## SMN2 – Survival motor neuron protein, Homo sapiens

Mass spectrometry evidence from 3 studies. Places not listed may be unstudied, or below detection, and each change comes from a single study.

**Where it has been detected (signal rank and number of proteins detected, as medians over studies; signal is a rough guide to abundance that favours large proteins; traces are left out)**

- NALM-6 cells — #2500 of 8100 (1 study)

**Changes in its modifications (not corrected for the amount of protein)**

- S28 phosphorylation (B4DP61): DYRK1A(WT)-SFB overexpression vs parental, in human RPE-1 retinal pigment epithelial cells: 1.4x higher (n=4)
- S28 phosphorylation (B4DP61): SCF (8 min) vs untreated, in human skin-derived mast cells cultured from skin: quantified only in SCF 8 min (n=3)
- S28 phosphorylation (B4DP61): SCF (30 min) vs untreated, in human skin-derived mast cells cultured from skin: quantified only in SCF 30 min (n=3)
- S28 phosphorylation (B4DP61): SCF (8 min) vs untreated, in human skin-derived mast cells cultured from foreskin tissue: quantified only in SCF 8 min (n=3)
- S28 phosphorylation (B4DP61): SCF (30 min) vs untreated, in human skin-derived mast cells cultured from foreskin tissue: quantified only in SCF 30 min (n=3)
- S31 phosphorylation (B4DP61): DYRK1A(WT)-SFB overexpression vs parental, in human RPE-1 retinal pigment epithelial cells: 1.4x higher (n=4)
- S31 phosphorylation (B4DP61): kinase-dead DYRK1A(K188R)-SFB vs wild-type DYRK1A-SFB overexpression, in human RPE-1 retinal pigment epithelial cells: 1.3x lower (n=4)
- T25 phosphorylation (B4DP61): DYRK1A(WT)-SFB overexpression vs parental, in human RPE-1 retinal pigment epithelial cells: 1.5x higher (n=4)
- T25 phosphorylation (B4DP61): kinase-dead DYRK1A(K188R)-SFB vs wild-type DYRK1A-SFB overexpression, in human RPE-1 retinal pigment epithelial cells: 1.4x lower (n=4)